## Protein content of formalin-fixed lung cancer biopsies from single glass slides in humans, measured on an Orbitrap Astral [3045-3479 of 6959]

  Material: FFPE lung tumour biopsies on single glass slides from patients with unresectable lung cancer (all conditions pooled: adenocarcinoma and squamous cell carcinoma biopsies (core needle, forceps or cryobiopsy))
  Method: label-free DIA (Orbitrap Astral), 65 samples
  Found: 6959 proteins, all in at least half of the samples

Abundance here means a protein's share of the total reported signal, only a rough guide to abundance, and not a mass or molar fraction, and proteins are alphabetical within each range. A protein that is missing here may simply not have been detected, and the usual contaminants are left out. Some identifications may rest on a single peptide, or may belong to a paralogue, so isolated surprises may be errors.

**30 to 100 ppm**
Gene name	Accession	Protein name
AAK1	Q2M2I8	AP2-associated protein kinase 1
ABL1	P00519	Tyrosine-protein kinase ABL1
ACAD8	Q9UKU7	Isobutyryl-CoA dehydrogenase, mitochondrial
ACSS2	Q9NR19	Acetyl-coenzyme A synthetase, cytoplasmic
ADAM10	O14672	Disintegrin and metalloproteinase domain-containing protein 10
AGPAT3	Q9NRZ7	1-acyl-sn-glycerol-3-phosphate acyltransferase gamma
AK4	P27144	Adenylate kinase 4, mitochondrial
AKAP1	Q92667	A-kinase anchor protein 1, mitochondrial
AKAP8	O43823	A-kinase anchor protein 8
ALOX15	P16050	Polyunsaturated fatty acid lipoxygenase ALOX15
ALOX5	P09917	Polyunsaturated fatty acid 5-lipoxygenase
AMPD3	Q01432	AMP deaminase 3
ANK3	Q12955	Ankyrin-3
ANKRD44	Q8N8A2	Serine/threonine-protein phosphatase 6 regulatory ankyrin repeat subunit B
AP1G2	O75843	AP-1 complex subunit gamma-like 2
AP1S1	P61966	AP-1 complex subunit sigma-1A
APBB1IP	Q7Z5R6	Amyloid beta A4 precursor protein-binding family B member 1-interacting protein
APOL1	O14791	Apolipoprotein L1
ARAP1	Q96P48	Arf-GAP with Rho-GAP domain, ANK repeat and PH domain-containing protein 1
ARFGEF1	Q9Y6D6	Brefeldin A-inhibited guanine nucleotide-exchange protein 1
ARHGAP25	P42331	Rho GTPase-activating protein 25
ARMC1	Q9NVT9	Armadillo repeat-containing protein 1
ARMC10	Q8N2F6	Armadillo repeat-containing protein 10
ARMCX2	Q7L311	Armadillo repeat-containing X-linked protein 2
ARPC1A	Q92747	Actin-related protein 2/3 complex subunit 1A
ASPM	Q8IZT6	Abnormal spindle-like microcephaly-associated protein
ATAD1	Q8NBU5	Outer mitochondrial transmembrane helix translocase
ATL2	Q8NHH9	Atlastin-2
ATP5MK	Q96IX5	ATP synthase F(0) complex subunit k, mitochondrial
ATP6AP1	Q15904	V-type proton ATPase subunit S1
ATRAID	Q6UW56	All-trans retinoic acid-induced differentiation factor
ATXN2	Q99700	Ataxin-2
BAZ1B	Q9UIG0	Tyrosine-protein kinase BAZ1B
BCKDK	O14874	Branched-chain alpha-ketoacid dehydrogenase kinase
BCL10	O95999	B-cell lymphoma/leukemia 10
BCL2L1	Q07817	Bcl-2-like protein 1
BMP3	P12645	Bone morphogenetic protein 3
BRIX1	Q8TDN6	Ribosome biogenesis protein BRX1 homolog
C11orf68	Q9H3H3	UPF0696 protein C11orf68
C5AR1	P21730	C5a anaphylatoxin chemotactic receptor 1
C6	P13671	Complement component C6
C8B	P07358	Complement component C8 beta chain
CACNA2D1	P54289	Voltage-dependent calcium channel subunit alpha-2/delta-1
CARD19	Q96LW7	Caspase recruitment domain-containing protein 19
CARMIL1	Q5VZK9	F-actin-uncapping protein LRRC16A
CBR3	O75828	Carbonyl reductase [NADPH] 3
CCDC86	Q9H6F5	Coiled-coil domain-containing protein 86
CCDC93	Q567U6	Coiled-coil domain-containing protein 93
CD34	P28906	Hematopoietic progenitor cell antigen CD34
CD48	P09326	CD48 antigen
CD53	P19397	Leukocyte surface antigen CD53
CD58	P19256	Lymphocyte function-associated antigen 3
CD82	P27701	CD82 antigen
CDH11	P55287	Cadherin-11
CFAP69	A5D8W1	Cilia- and flagella-associated protein 69
CFDP1	Q9UEE9	Craniofacial development protein 1
CFH	P08603	Complement factor H
CGGBP1	Q9UFW8	CGG triplet repeat-binding protein 1
CHID1	Q9BWS9	Chitinase domain-containing protein 1
CLCN7	P51798	H(+)/Cl(-) exchange transporter 7
CLDN1	O95832	Claudin-1
CLEC3B	P05452	Tetranectin
CLIC2	O15247	Chloride intracellular channel protein 2
CLPB	Q9H078	Mitochondrial disaggregase
CMA1	P23946	Chymase
CNBP	P62633	CCHC-type zinc finger nucleic acid binding protein
CNOT9	Q92600	CCR4-NOT transcription complex subunit 9
COA7	Q96BR5	Cytochrome c oxidase assembly factor 7
COG6	Q9Y2V7	Conserved oligomeric Golgi complex subunit 6
COL10A1	Q03692	Collagen alpha-1(X) chain
COL17A1	Q9UMD9	Collagen alpha-1(XVII) chain
COL6A6	A6NMZ7	Collagen alpha-6(VI) chain
COMMD9	Q9P000	COMM domain-containing protein 9
COPG2	Q9UBF2	Coatomer subunit gamma-2
COPS7A	Q9UBW8	COP9 signalosome complex subunit 7a
COQ9	O75208	Ubiquinone biosynthesis protein COQ9, mitochondrial
CPOX	P36551	Oxygen-dependent coproporphyrinogen-III oxidase, mitochondrial
CPSF2	Q9P2I0	Cleavage and polyadenylation specificity factor subunit 2
CRACD	Q6ZU35	Capping protein-inhibiting regulator of actin dynamics
CRELD1	Q96HD1	Protein disulfide isomerase CRELD1
CRK	P46108	Adapter molecule crk
CROCC	Q5TZA2	Rootletin
CRTAC1	Q9NQ79	Cartilage acidic protein 1
CSNK1D	P48730	Casein kinase I isoform delta
CSTF1	Q05048	Cleavage stimulation factor subunit 1
CTR9	Q6PD62	RNA polymerase-associated protein CTR9 homolog
CUL3	Q13618	Cullin-3
CUL4B	Q13620	Cullin-4B
CUL9	Q8IWT3	Cullin-9
CUTA	O60888	Protein CutA
CYGB	Q8WWM9	Cytoglobin
DAGLB	Q8NCG7	Diacylglycerol lipase-beta
DBR1	Q9UK59	Lariat debranching enzyme
DCUN1D1	Q96GG9	DCN1-like protein 1
DDX47	Q9H0S4	Probable ATP-dependent RNA helicase DDX47
DDX54	Q8TDD1	ATP-dependent RNA helicase DDX54
DENND10	Q8TCE6	DENN domain-containing protein 10
DERA	Q9Y315	Deoxyribose-phosphate aldolase
DHX30	Q7L2E3	ATP-dependent RNA helicase DHX30
DNAJC1	Q96KC8	DnaJ homolog subfamily C member 1
DNAJC11	Q9NVH1	DnaJ homolog subfamily C member 11
DNAJC13	O75165	DnaJ homolog subfamily C member 13
DOCK7	Q96N67	Dedicator of cytokinesis protein 7
DOCK8	Q8NF50	Dedicator of cytokinesis protein 8
DOK2	O60496	Docking protein 2
DPF2	Q92785	Zinc finger protein ubi-d4
DPP9	Q86TI2	Dipeptidyl peptidase 9
DRG2	P55039	Developmentally-regulated GTP-binding protein 2
DSG3	P32926	Desmoglein-3
DYNC2H1	Q8NCM8	Cytoplasmic dynein 2 heavy chain 1
EI24	O14681	Etoposide-induced protein 2.4 homolog
EIF4EBP1	Q13541	Eukaryotic translation initiation factor 4E-binding protein 1
EMC4	Q5J8M3	ER membrane protein complex subunit 4
EMC7	Q9NPA0	Endoplasmic reticulum membrane protein complex subunit 7
ENOPH1	Q9UHY7	Enolase-phosphatase E1
EPS15L1	Q9UBC2	Epidermal growth factor receptor substrate 15-like 1
EPS8	Q12929	Epidermal growth factor receptor kinase substrate 8
ERBIN	Q96RT1	Erbin
ERG28	Q9UKR5	Ergosterol biosynthetic protein 28 homolog
ERGIC2	Q96RQ1	Endoplasmic reticulum-Golgi intermediate compartment protein 2
EXOC5	O00471	Exocyst complex component 5
EXOSC4	Q9NPD3	Exosome complex component RRP41
EXOSC7	Q15024	Exosome complex component RRP42
F12	P00748	Coagulation factor XII
FABP4	P15090	Fatty acid-binding protein, adipocyte
FAH	P16930	Fumarylacetoacetase
FAM50A	Q14320	Protein FAM50A
FBLIM1	Q8WUP2	Filamin-binding LIM protein 1
FCN1	O00602	Ficolin-1
FHIP2B	Q86V87	FHF complex subunit HOOK-interacting protein 2B
FIP1L1	Q6UN15	Pre-mRNA 3'-end-processing factor FIP1
FKBP8	Q14318	Peptidyl-prolyl cis-trans isomerase FKBP8
FLAD1	Q8NFF5	FAD synthase
FN3K	Q9H479	Fructosamine-3-kinase
FNBP1	Q96RU3	Formin-binding protein 1
FNDC3B	Q53EP0	Fibronectin type III domain-containing protein 3B
FNTA	P49354	Protein farnesyltransferase/geranylgeranyltransferase type-1 subunit alpha
FTSJ3	Q8IY81	pre-rRNA 2'-O-ribose RNA methyltransferase FTSJ3
G3BP2	Q9UN86	Ras GTPase-activating protein-binding protein 2
GAK	O14976	Cyclin-G-associated kinase
GALNT7	Q86SF2	N-acetylgalactosaminyltransferase 7
GALT	P07902	Galactose-1-phosphate uridylyltransferase
GATAD2A	Q86YP4	Transcriptional repressor p66-alpha
GATAD2B	Q8WXI9	Transcriptional repressor p66-beta
GDPD3	Q7L5L3	Lysophospholipase D GDPD3
GET4	Q7L5D6	Golgi to ER traffic protein 4 homolog
GIPC1	O14908	PDZ domain-containing protein GIPC1
GJA1	P17302	Gap junction alpha-1 protein
GNAI1	P63096	Guanine nucleotide-binding protein G(i) subunit alpha-1
GOLGA7	Q7Z5G4	Golgin subfamily A member 7
GON7	Q9BXV9	EKC/KEOPS complex subunit GON7
GOPC	Q9HD26	Golgi-associated PDZ and coiled-coil motif-containing protein
GOSR1	O95249	Golgi SNAP receptor complex member 1
GP1BA	P07359	Platelet glycoprotein Ib alpha chain
GPX2	P18283	Glutathione peroxidase 2
GSTZ1	O43708	Maleylacetoacetate isomerase
GTF3C2	Q8WUA4	General transcription factor 3C polypeptide 2
HDDC3	Q8N4P3	Guanosine-3',5'-bis(diphosphate) 3'-pyrophosphohydrolase MESH1
HDHD3	Q9BSH5	Haloacid dehalogenase-like hydrolase domain-containing protein 3
HEXIM1	O94992	Protein HEXIM1
HIP1	O00291	Huntingtin-interacting protein 1
HIP1R	O75146	Huntingtin-interacting protein 1-related protein
HK3	P52790	Hexokinase-3
HSBP1	O75506	Heat shock factor-binding protein 1
HSD17B11	Q8NBQ5	Estradiol 17-beta-dehydrogenase 11
HSPA4L	O95757	Heat shock 70 kDa protein 4L
HSPBP1	Q9NZL4	Hsp70-binding protein 1
HTRA2	O43464	Serine protease HTRA2, mitochondrial
HTRA3	P83110	Serine protease HTRA3
IGHV1-2	P23083	Immunoglobulin heavy variable 1-2
IGLV3-21	P80748	Immunoglobulin lambda variable 3-21
IGLV8-61	A0A075B6I0	Immunoglobulin lambda variable 8-61
IL18	Q14116	Interleukin-18
ILKAP	Q9H0C8	Integrin-linked kinase-associated serine/threonine phosphatase 2C
IMPA2	O14732	Inositol monophosphatase 2
IMPDH1	P20839	Inosine-5'-monophosphate dehydrogenase 1
INTS13	Q9NVM9	Integrator complex subunit 13
ISG20	Q96AZ6	Interferon-stimulated gene 20 kDa protein
ITIH3	Q06033	Inter-alpha-trypsin inhibitor heavy chain H3
JAGN1	Q8N5M9	Protein jagunal homolog 1
JUNB	P17275	Transcription factor JunB
KIDINS220	Q9ULH0	Kinase D-interacting substrate of 220 kDa
LARP4B	Q92615	La-related protein 4B
LEMD3	Q9Y2U8	Inner nuclear membrane protein Man1
LGALSL	Q3ZCW2	Galectin-related protein
LMAN2L	Q9H0V9	VIP36-like protein
LPXN	O60711	Leupaxin
LRCH4	O75427	Leucine-rich repeat and calponin homology domain-containing protein 4
LSG1	Q9H089	Large subunit GTPase 1 homolog
LUZP1	Q86V48	Leucine zipper protein 1
LYRM4	Q9HD34	LYR motif-containing protein 4
LZIC	Q8WZA0	Protein LZIC
MAPK13	O15264	Mitogen-activated protein kinase 13
MAX	P61244	Protein max
MBD2	Q9UBB5	Methyl-CpG-binding domain protein 2
MCL1	Q07820	Induced myeloid leukemia cell differentiation protein Mcl-1
MCMBP	Q9BTE3	Mini-chromosome maintenance complex-binding protein
MEMO1	Q9Y316	Protein MEMO1
MFAP1	P55081	Microfibrillar-associated protein 1
MFF	Q9GZY8	Mitochondrial fission factor
MGLL	Q99685	Monoglyceride lipase
MIA2	Q96PC5	Melanoma inhibitory activity protein 2
MIPEP	Q99797	Mitochondrial intermediate peptidase
MIURF	MIURF	mitochondrial elongation factor 1 upstream open reading frame
MLF2	Q15773	Myeloid leukemia factor 2
MMAB	Q96EY8	Corrinoid adenosyltransferase MMAB
MMP10	P09238	Stromelysin-2
MPC2	O95563	Mitochondrial pyruvate carrier 2
MPI	P34949	Mannose-6-phosphate isomerase
MPLKIP	Q8TAP9	M-phase-specific PLK1-interacting protein
MRC1	P22897	Macrophage mannose receptor 1
MRPL13	Q9BYD1	Large ribosomal subunit protein uL13m
MRPL16	Q9NX20	Large ribosomal subunit protein uL16m
MRPL39	Q9NYK5	Large ribosomal subunit protein mL39
MRPL4	Q9BYD3	Large ribosomal subunit protein uL4m
MRPS15	P82914	Small ribosomal subunit protein uS15m
MRPS18A	Q9NVS2	Large ribosomal subunit protein mL66
MRPS22	P82650	Small ribosomal subunit protein mS22
MRPS23	Q9Y3D9	Small ribosomal subunit protein mS23
MRPS26	Q9BYN8	Small ribosomal subunit protein mS26
MRPS28	Q9Y2Q9	Small ribosomal subunit protein bS1m
MRPS30	Q9NP92	Large ribosomal subunit protein mL65
MRPS31	Q92665	Small ribosomal subunit protein mS31
MRPS34	P82930	Small ribosomal subunit protein mS34
MRPS6	P82932	Small ribosomal subunit protein bS6m
MRPS9	P82933	Small ribosomal subunit protein uS9m
MSRB2	Q9Y3D2	Methionine-R-sulfoxide reductase B2, mitochondrial
MT-CO3	P00414	Cytochrome c oxidase subunit 3
MTIF2	P46199	Translation initiation factor IF-2, mitochondrial
MTIF3	Q9H2K0	Translation initiation factor IF-3, mitochondrial
MTOR	P42345	Serine/threonine-protein kinase mTOR
MTX2	O75431	Metaxin-2
MVD	P53602	Diphosphomevalonate decarboxylase
MYD88	Q99836	Myeloid differentiation primary response protein MyD88
MYO9B	Q13459	Unconventional myosin-IXb
NADK2	Q4G0N4	NAD kinase 2, mitochondrial
NAGA	P17050	Alpha-N-acetylgalactosaminidase
NCBP3	Q53F19	Nuclear cap-binding protein subunit 3
NCK2	O43639	Cytoplasmic protein NCK2
NDUFA11	Q86Y39	NADH dehydrogenase [ubiquinone] 1 alpha subcomplex subunit 11
NDUFAF3	Q9BU61	NADH dehydrogenase [ubiquinone] 1 alpha subcomplex assembly factor 3
NELFA	Q9H3P2	Negative elongation factor A
NFIA	Q12857	Nuclear factor 1 A-type
NFKB2	Q00653	Nuclear factor NF-kappa-B p100 subunit
NIPBL	Q6KC79	Nipped-B-like protein
NLN	Q9BYT8	Neurolysin, mitochondrial
NOC3L	Q8WTT2	Nucleolar complex protein 3 homolog
NOL7	Q9UMY1	U3 small nucleolar RNA-associated protein NOL7
NPC1	O15118	NPC intracellular cholesterol transporter 1
NPNT	Q6UXI9	Nephronectin
NQO2	P16083	Ribosyldihydronicotinamide dehydrogenase [quinone]
NRDC	O43847	Nardilysin
NT5C	Q8TCD5	5'(3')-deoxyribonucleotidase, cytosolic type
NT5DC1	Q5TFE4	5'-nucleotidase domain-containing protein 1
NUDCD2	Q8WVJ2	NudC domain-containing protein 2
NXN	Q6DKJ4	Nucleoredoxin
OGFR	Q9NZT2	Opioid growth factor receptor
OPTN	Q96CV9	Optineurin
PAF1	Q8N7H5	RNA polymerase II-associated factor 1 homolog
PAPOLA	P51003	Poly(A) polymerase alpha
PARP4	Q9UKK3	Protein mono-ADP-ribosyltransferase PARP4
PCBD2	Q9H0N5	Pterin-4-alpha-carbinolamine dehydratase 2
PCIF1	Q9H4Z3	mRNA (2'-O-methyladenosine-N(6)-)-methyltransferase
PDK1	Q15118	[Pyruvate dehydrogenase (acetyl-transferring)] kinase isozyme 1, mitochondrial
PDK3	Q15120	[Pyruvate dehydrogenase (acetyl-transferring)] kinase isozyme 3, mitochondrial
PDP1	Q9P0J1	[Pyruvate dehydrogenase [acetyl-transferring]]-phosphatase 1, mitochondrial
PDPR	Q8NCN5	Pyruvate dehydrogenase phosphatase regulatory subunit, mitochondrial
PGLYRP1	O75594	Peptidoglycan recognition protein 1
PHPT1	Q9NRX4	14 kDa phosphohistidine phosphatase
PIGK	Q92643	GPI-anchor transamidase
PIGS	Q96S52	GPI-anchor transamidase component PIGS
PKN2	Q16513	Serine/threonine-protein kinase N2
PKP2	Q99959	Plakophilin-2
PLCG2	P16885	1-phosphatidylinositol 4,5-bisphosphate phosphodiesterase gamma-2
PLEKHA5	Q9HAU0	Pleckstrin homology domain-containing family A member 5
PLOD2	O00469	Procollagen-lysine,2-oxoglutarate 5-dioxygenase 2
PLS1	Q14651	Plastin-1
PLVAP	Q9BX97	Plasmalemma vesicle-associated protein
PLXDC2	Q6UX71	Plexin domain-containing protein 2
PNKD	Q8N490	Probable thioesterase PNKD
PNO1	Q9NRX1	RNA-binding protein PNO1
PODXL	O00592	Podocalyxin
POFUT1	Q9H488	GDP-fucose protein O-fucosyltransferase 1
POGLUT3	Q7Z4H8	Protein O-glucosyltransferase 3
POLR2D	O15514	DNA-directed RNA polymerase II subunit RPB4
PPFIBP1	Q86W92	Liprin-beta-1
PPIL3	Q9H2H8	Peptidyl-prolyl cis-trans isomerase-like 3
PPM1F	P49593	Protein phosphatase 1F
PPP1R10	Q96QC0	Serine/threonine-protein phosphatase 1 regulatory subunit 10
PPP1R8	Q12972	Nuclear inhibitor of protein phosphatase 1
PPP2CB	P62714	Serine/threonine-protein phosphatase 2A catalytic subunit beta isoform
PPP4R3A	Q6IN85	Serine/threonine-protein phosphatase 4 regulatory subunit 3A
PRB3	Q04118	Basic salivary proline-rich protein 3
PRKAA1	Q13131	5'-AMP-activated protein kinase catalytic subunit alpha-1
PRKAB1	Q9Y478	5'-AMP-activated protein kinase subunit beta-1
PRRC2A	P48634	Protein PRRC2A
PSMD10	O75832	26S proteasome non-ATPase regulatory subunit 10
PTDSS2	Q9BVG9	Phosphatidylserine synthase 2
PTER	Q96BW5	N-acetyltaurine hydrolase
PXN	P49023	Paxillin
PYCR1	P32322	Pyrroline-5-carboxylate reductase 1, mitochondrial
QTRT1	Q9BXR0	Queuine tRNA-ribosyltransferase catalytic subunit 1
RAB11FIP1	Q6WKZ4	Rab11 family-interacting protein 1
RAB27B	O00194	Ras-related protein Rab-27B
RAB32	Q13637	Ras-related protein Rab-32
RABGGTB	P53611	Geranylgeranyl transferase type-2 subunit beta
RAE1	P78406	mRNA export factor RAE1
RASIP1	Q5U651	Ras-interacting protein 1
RBBP5	Q15291	Retinoblastoma-binding protein 5
RBM15	Q96T37	RNA-binding protein 15
RBP1	P09455	Retinol-binding protein 1
RCSD1	Q6JBY9	CapZ-interacting protein
RGS10	O43665	Regulator of G-protein signaling 10
RMDN3	Q96TC7	Regulator of microtubule dynamics protein 3
RNF185	Q96GF1	E3 ubiquitin-protein ligase RNF185
ROCK1	Q13464	Rho-associated protein kinase 1
RPS19BP1	Q86WX3	Active regulator of SIRT1
RRM2B	Q7LG56	Ribonucleoside-diphosphate reductase subunit M2 B
RRP1	P56182	Ribosomal RNA processing protein 1 homolog A
RRP12	Q5JTH9	RRP12-like protein
RTF1	Q92541	RNA polymerase-associated protein RTF1 homolog
RUFY2	Q8WXA3	RUN and FYVE domain-containing protein 2
SAP130	Q9H0E3	Histone deacetylase complex subunit SAP130
SART1	O43290	U4/U6.U5 tri-snRNP-associated protein 1
SCAF4	O95104	SR-related and CTD-associated factor 4
SCFD1	Q8WVM8	Sec1 family domain-containing protein 1
SCIN	Q9Y6U3	Scinderin
SCLY	Q96I15	Selenocysteine lyase
SDF4	Q9BRK5	45 kDa calcium-binding protein
SDR39U1	Q9NRG7	Epimerase family protein SDR39U1
SEC24B	O95487	Protein transport protein Sec24B
SEH1L	Q96EE3	Nucleoporin SEH1
SELENOP	P49908	Selenoprotein P
SEMA3B	Q13214	Semaphorin-3B
SEPHS2	Q99611	Selenide, water dikinase 2
SEPTIN10	Q9P0V9	Septin-10
SERPINB13	Q9UIV8	Serpin B13
SGCD	Q92629	Delta-sarcoglycan
SGPL1	O95470	Sphingosine-1-phosphate lyase 1
SGSH	P51688	N-sulphoglucosamine sulphohydrolase
SH3BP1	Q9Y3L3	SH3 domain-binding protein 1
SHMT1	P34896	Serine hydroxymethyltransferase, cytosolic
SIGMAR1	Q99720	Sigma non-opioid intracellular receptor 1
SIRPA	P78324	Tyrosine-protein phosphatase non-receptor type substrate 1
SKIC3	Q6PGP7	Superkiller complex protein 3
SLC25A10	Q9UBX3	Mitochondrial dicarboxylate carrier
SLC27A1	Q6PCB7	Long-chain fatty acid transport protein 1
SLC30A7	Q8NEW0	Zinc transporter 7
SLC35A2	P78381	UDP-galactose translocator
SMAP1	Q8IYB5	Stromal membrane-associated protein 1
SMARCC1	Q92922	SWI/SNF complex subunit SMARCC1
SMARCE1	Q969G3	SWI/SNF-related matrix-associated actin-dependent regulator of chromatin subfamily E member 1
SMC2	O95347	Structural maintenance of chromosomes protein 2
SMCHD1	A6NHR9	Structural maintenance of chromosomes flexible hinge domain-containing protein 1
SNF8	Q96H20	Vacuolar-sorting protein SNF8
SNTB1	Q13884	Beta-1-syntrophin
SNX17	Q15036	Sorting nexin-17
SNX18	Q96RF0	Sorting nexin-18
SORBS1	Q9BX66	Sorbin and SH3 domain-containing protein 1
SPAG7	O75391	Sperm-associated antigen 7
SPAG9	O60271	C-Jun-amino-terminal kinase-interacting protein 4
SPART	Q8N0X7	Spartin
SPR	P35270	Sepiapterin reductase
SPTLC2	O15270	Serine palmitoyltransferase 2
SRA1	Q9HD15	Steroid receptor RNA activator 1
SRP72	O76094	Signal recognition particle subunit SRP72
SRPX	P78539	Sushi repeat-containing protein SRPX
SRSF11	Q05519	Serine/arginine-rich splicing factor 11
ST6GAL1	P15907	Beta-galactoside alpha-2,6-sialyltransferase 1
STAG1	Q8WVM7	Cohesin subunit SA-1
STAM	Q92783	Signal transducing adapter molecule 1
STAM2	O75886	Signal transducing adapter molecule 2
STK26	Q9P289	Serine/threonine-protein kinase 26
STK39	Q9UEW8	STE20/SPS1-related proline-alanine-rich protein kinase
STRBP	Q96SI9	Spermatid perinuclear RNA-binding protein
STRN	O43815	Striatin
SUN1	O94901	SUN domain-containing protein 1
SUPT6H	Q7KZ85	Transcription elongation factor SPT6
SYNM	O15061	Synemin
SYNPO	Q8N3V7	Synaptopodin
SYTL1	Q8IYJ3	Synaptotagmin-like protein 1
SYVN1	Q86TM6	E3 ubiquitin-protein ligase synoviolin
SZRD1	Q7Z422	SUZ RNA-binding domain-containing
TBC1D5	Q92609	TBC1 domain family member 5
TBL1XR1	Q9BZK7	F-box-like/WD repeat-containing protein TBL1XR1
TERF2IP	Q9NYB0	Telomeric repeat-binding factor 2-interacting protein 1
TGFB1I1	O43294	Transforming growth factor beta-1-induced transcript 1 protein
THOC3	Q96J01	THO complex subunit 3
THOC5	Q13769	THO complex subunit 5
THOP1	P52888	Thimet oligopeptidase
TIMM10	P62072	Mitochondrial import inner membrane translocase subunit Tim10
TLE3	Q04726	Transducin-like enhancer protein 3
TMEM160	Q9NX00	Transmembrane protein 160
TMEM165	Q9HC07	Putative divalent cation/proton antiporter TMEM165
TMEM179B	Q7Z7N9	Transmembrane protein 179B
TMEM230	Q96A57	Transmembrane protein 230
TMEM245	Q9H330	Transmembrane protein 245
TNIK	Q9UKE5	TRAF2 and NCK-interacting protein kinase
TPD52L1	Q16890	Tumor protein D53
TRIM21	P19474	E3 ubiquitin-protein ligase TRIM21
TRIP10	Q15642	Cdc42-interacting protein 4
TSC22D2	O75157	TSC22 domain family protein 2
TXNRD2	Q9NNW7	Thioredoxin reductase 2, mitochondrial
TYROBP	O43914	TYRO protein tyrosine kinase-binding protein
UBA7	P41226	Ubiquitin-like modifier-activating enzyme 7
UBXN6	Q9BZV1	UBX domain-containing protein 6
UBXN7	O94888	UBX domain-containing protein 7
UCHL1	P09936	Ubiquitin carboxyl-terminal hydrolase isozyme L1
UCHL3	P15374	Ubiquitin carboxyl-terminal hydrolase isozyme L3
UNC13D	Q70J99	Protein unc-13 homolog D
UQCC2	Q9BRT2	Ubiquinol-cytochrome c reductase complex assembly factor 2
URM1	Q9BTM9	Ubiquitin-related modifier 1
UROD	P06132	Uroporphyrinogen decarboxylase
USP11	P51784	Ubiquitin carboxyl-terminal hydrolase 11
USP47	Q96K76	Ubiquitin carboxyl-terminal hydrolase 47
VAMP7	P51809	Vesicle-associated membrane protein 7
VPS11	Q9H270	Vacuolar protein sorting-associated protein 11 homolog
VPS13D	Q5THJ4	Intermembrane lipid transfer protein VPS13D
VPS28	Q9UK41	Vacuolar protein sorting-associated protein 28 homolog
VPS45	Q9NRW7	Vacuolar protein sorting-associated protein 45
VPS53	Q5VIR6	Vacuolar protein sorting-associated protein 53 homolog
VSNL1	P62760	Visinin-like protein 1
WBP2	Q969T9	WW domain-binding protein 2
WDR33	Q9C0J8	pre-mRNA 3' end processing protein WDR33
WNK1	Q9H4A3	Serine/threonine-protein kinase WNK1
WWC1	Q8IX03	Protein KIBRA
XAB2	Q9HCS7	Pre-mRNA-splicing factor SYF1
YIPF6	Q96EC8	Protein YIPF6
ZBTB20	Q9HC78	Zinc finger and BTB domain-containing protein 20
ZC3H14	Q6PJT7	Zinc finger CCCH domain-containing protein 14
ZCCHC8	Q6NZY4	Zinc finger CCHC domain-containing protein 8
ZFYVE19	Q96K21	Abscission/NoCut checkpoint regulator
ZNF512	Q96ME7	Zinc finger protein 512
ZNF622	Q969S3	Cytoplasmic 60S subunit biogenesis factor ZNF622
ZNRD2	O60232	Protein ZNRD2